## Pipecolic acid (entries 1 to 200 of 400)

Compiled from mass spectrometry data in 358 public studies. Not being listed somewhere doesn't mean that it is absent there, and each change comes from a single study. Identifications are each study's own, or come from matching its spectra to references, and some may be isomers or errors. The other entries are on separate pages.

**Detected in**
blood plasma (Homo sapiens) | 38 studies
liver (Mus musculus) | 25 studies
blood serum (Homo sapiens) | 23 studies
blood serum (Mus musculus) | 22 studies
blood plasma (Mus musculus) | 15 studies
feces (Homo sapiens) | 11 studies
infected red blood cells (Plasmodium falciparum with Homo sapiens) | 11 studies
heart (Mus musculus) | 10 studies
urine (Homo sapiens) | 9 studies
cecal contents (Mus musculus) | 9 studies
K562 cells (Homo sapiens) | 7 studies
kidney (Mus musculus) | 6 studies
feces (Mus musculus) | 6 studies
blood plasma (Rattus norvegicus) | 6 studies
cerebrospinal fluid (Mus musculus) | 5 studies
feces (microbial community with Homo sapiens) | 5 studies
lung (Mus musculus) | 4 studies
gastrocnemius muscle (Mus musculus) | 4 studies
hippocampus (Rattus norvegicus) | 4 studies
liver (Homo sapiens) | 3 studies
saliva (Homo sapiens) | 3 studies
blood (Homo sapiens) | 3 studies
cerebrospinal fluid (Homo sapiens) | 3 studies
HEK293T cells (Homo sapiens) | 3 studies
cecum (Mus musculus) | 3 studies
liver (Rattus norvegicus) | 3 studies
cultured cells (Saccharomyces cerevisiae) | 3 studies
shoot (Arabidopsis thaliana) | 2 studies
uterine fluid (Bos taurus) | 2 studies
blood serum (Canis lupus familiaris) | 2 studies
whole body (Drosophila melanogaster) | 2 studies
head (Drosophila melanogaster) | 2 studies
embryo (Hordeum vulgare) | 2 studies
brain (Mus musculus) | 2 studies
soleus muscle (Mus musculus) | 2 studies
blood (Mus musculus) | 2 studies
cecal contents (Mus musculus with Clostridium sporogenes) | 2 studies
feces (Mus musculus with Clostridium sporogenes) | 2 studies
urine (Mus musculus) | 2 studies
CD8+ T cells (Mus musculus) | 2 studies
retina (Mus musculus) | 2 studies
colon contents (Mus musculus) | 2 studies
frontal cortex (Mus musculus) | 2 studies
hippocampus (Mus musculus) | 2 studies
leaf (Oryza sativa) | 2 studies
hypothalamus (Rattus norvegicus) | 2 studies
heart (Rattus norvegicus) | 2 studies
right ventricle (Rattus norvegicus) | 2 studies
kernel (Zea mays) | 2 studies
cultured cells (Acinetobacter johnsonii) | 1 study
cultured cells (Acinetobacter radioresistens) | 1 study
bulb (Allium sativum) | 1 study
whole animal (Aphaenogaster picea) | 1 study
whole body (Apis mellifera) | 1 study
inflorescence (Arabidopsis thaliana) | 1 study
leaf (Arabidopsis thaliana) | 1 study
root (Arabidopsis thaliana) | 1 study
cultured cells (Beauveria bassiana) | 1 study
blood plasma (Bos taurus) | 1 study
skeletal muscle (Bos taurus) | 1 study
whole animal (Caenorhabditis elegans) | 1 study
cultured cells (Candida albicans) | 1 study
ileum (Canis lupus familiaris) | 1 study
colon (Canis lupus familiaris) | 1 study
rectum (Canis lupus familiaris) | 1 study
MDCK cells (Canis lupus familiaris) | 1 study
blood plasma (Capra hircus) | 1 study
milk (Capra hircus) | 1 study
whole larvae (Centroptilum triangulifer) | 1 study
protonema (Ceratodon purpureus) | 1 study
fruit (Cormus domestica) | 1 study
mother bulb (Corydalis yanhusuo) | 1 study
son bulb (Corydalis yanhusuo) | 1 study
root (Cynodon transvaalensis with Belonolaimus longicaudatus) | 1 study
embryo (Danio rerio) | 1 study
larva (Danio rerio) | 1 study
liver (Danio rerio) | 1 study
whole body (Drosophila pseudoobscura) | 1 study
whole body (Drosophila sechellia) | 1 study
whole body (Drosophila simulans) | 1 study
larva (Duponchelia fovealis) | 1 study
larva (Duponchelia fovealis with Beauveria bassiana) | 1 study
cultured cells (Eggerthella lenta) | 1 study
fruit (Eriobotrya japonica) | 1 study
cultured cells (Escherichia coli) | 1 study
feces (Felis catus) | 1 study
fruit (Fragaria x ananassa) | 1 study
cultured cells (Fusobacterium nucleatum) | 1 study
latex (Hevea brasiliensis) | 1 study
soft tissue cancer cell lines (Homo sapiens) | 1 study
urinary tract cancer cells (Homo sapiens) | 1 study
pancreas (Homo sapiens) | 1 study
scalp (Homo sapiens) | 1 study
AML cell lines (Homo sapiens) | 1 study
melanoma cells (Homo sapiens) | 1 study
prostate (Homo sapiens) | 1 study
breast milk (Homo sapiens) | 1 study
endometrial cancer cell lines (Homo sapiens) | 1 study
glioma cells (Homo sapiens) | 1 study
medulloblastoma cell lines (Homo sapiens) | 1 study
melanoma cell lines (Homo sapiens) | 1 study
osteosarcoma cell lines (Homo sapiens) | 1 study
blood serum (Homo sapiens with Plasmodium falciparum) | 1 study
feces (Homo sapiens with microbial community) | 1 study
blood platelets (Homo sapiens) | 1 study
xenograft tumor (Homo sapiens with Mus musculus) | 1 study
HOG cells (Homo sapiens) | 1 study
neutrophils (Homo sapiens) | 1 study
thyroid (Homo sapiens) | 1 study
fallopian tube epithelial cells (Homo sapiens) | 1 study
ovarian cancer cells (Homo sapiens) | 1 study
amniotic fluid (Homo sapiens) | 1 study
esophagus (Homo sapiens) | 1 study
red blood cells (Homo sapiens) | 1 study
KURAMOCHI cells (Homo sapiens) | 1 study
HT-1080 cells (Homo sapiens) | 1 study
MDA-MB-231 cells (Homo sapiens) | 1 study
HEK293 cells (Homo sapiens) | 1 study
A549 cells (Homo sapiens) | 1 study
MIA PaCa-2 cells (Homo sapiens) | 1 study
red blood cells (Homo sapiens with Plasmodium falciparum) | 1 study
SEM cells (Homo sapiens) | 1 study
IMR-90 cells (Homo sapiens) | 1 study
A-498 cells (Homo sapiens) | 1 study
UMRC-2 cells (Homo sapiens) | 1 study
UMRC-6 cells (Homo sapiens) | 1 study
clear cell renal cell carcinoma (Homo sapiens) | 1 study
kidney (Homo sapiens) | 1 study
cerebellum (Homo sapiens) | 1 study
iPSC-derived forebrain neurons (Homo sapiens) | 1 study
shoot (Hordeum vulgare) | 1 study
leaf (Lactuca sativa) | 1 study
liver (Macaca fascicularis) | 1 study
hepatic portal vein serum (Macaca fascicularis) | 1 study
cecal contents (Mesocricetus auratus) | 1 study
juvenile (Metacarcinus magister) | 1 study
bone marrow (Mus musculus) | 1 study
hindbrain (Mus musculus) | 1 study
feces (Mus musculus with Bacteroides acidifaciens) | 1 study
feces (Mus musculus with Clostridia) | 1 study
feces (Mus musculus with Escherichia coli) | 1 study
hypothalamus (Mus musculus) | 1 study
nucleus accumbens (Mus musculus) | 1 study
cecal contents (Mus musculus with Clostridioides difficile) | 1 study
skeletal muscle (Mus musculus) | 1 study
tumor interstitial fluid (Mus musculus) | 1 study
kidney cortex (Mus musculus) | 1 study
anterior cortex (Mus musculus) | 1 study
urine (Mus musculus with Clostridium sporogenes) | 1 study
cecal contents (Mus musculus with Bacteroides thetaiotaomicron) | 1 study
cecal contents (Mus musculus with Anaerostipes sp.) | 1 study
cecal contents (Mus musculus with Citrobacter portucalensis) | 1 study
feces (Mus musculus with Bacteroides thetaiotaomicron) | 1 study
blood serum (Mus musculus with Anaerostipes sp.) | 1 study
blood serum (Mus musculus with Citrobacter portucalensis) | 1 study
urine (Mus musculus with Anaerostipes sp.) | 1 study
urine (Mus musculus with Citrobacter portucalensis) | 1 study
blood plasma (Mus musculus with Plasmodium chabaudi) | 1 study
brown adipose tissue (Mus musculus) | 1 study
cecum (Mus musculus with Escherichia coli) | 1 study
hematopoietic stem and progenitor cells (Mus musculus) | 1 study
tumor-infiltrating neutrophils (Mus musculus) | 1 study
cecum (Mus musculus with microbial community) | 1 study
intestinal epithelial cells (Mus musculus) | 1 study
spleen B cells (Mus musculus) | 1 study
hypothalamus neurons (Mus musculus) | 1 study
cecal contents (Mus musculus with Eggerthella lenta) | 1 study
large intestine contents (Mus musculus) | 1 study
large intestine contents (Mus musculus with Eggerthella lenta) | 1 study
small intestine contents (Mus musculus) | 1 study
small intestine contents (Mus musculus with Eggerthella lenta) | 1 study
choroid plexus (Mus musculus) | 1 study
cultured kidney cells (Mus musculus) | 1 study
small intestine (Mus musculus) | 1 study
embryonic liver (Mus musculus) | 1 study
embryonic cerebrospinal fluid (Mus musculus) | 1 study
colon mucosa (Mus musculus) | 1 study
quadriceps muscle (Mus musculus) | 1 study
cortex (Mus musculus) | 1 study
stomach contents (Mus musculus) | 1 study
white adipose tissue (Mus musculus) | 1 study
amygdala (Mus musculus) | 1 study
feces (Mus musculus with Limosilactobacillus reuteri) | 1 study
bronchoalveolar lavage fluid (Mus musculus) | 1 study
cerebral cortex (Mus musculus) | 1 study
extensor digitorum longus muscle (Mus musculus) | 1 study
lung tumor-derived cell lines (Mus musculus) | 1 study
astrocytes (Mus musculus) | 1 study
portal vein plasma (Mus musculus) | 1 study
splenic Tfh cells (Mus musculus) | 1 study
leaf (Nicotiana tabacum) | 1 study
leaf (Nicotiana tabacum with Cucumber mosaic virus) | 1 study
leaf (Ocimum basilicum) | 1 study
skeletal muscle (Oryctolagus cuniculus) | 1 study
whole plant (Oryza sativa) | 1 study
rumen fluid (Ovis aries) | 1 study
edible part (Phaseolus vulgaris) | 1 study
fruit (Phoenix dactylifera) | 1 study
red blood cells (Plasmodium falciparum with Homo sapiens) | 1 study
cultured cells (Plasmodium falciparum) | 1 study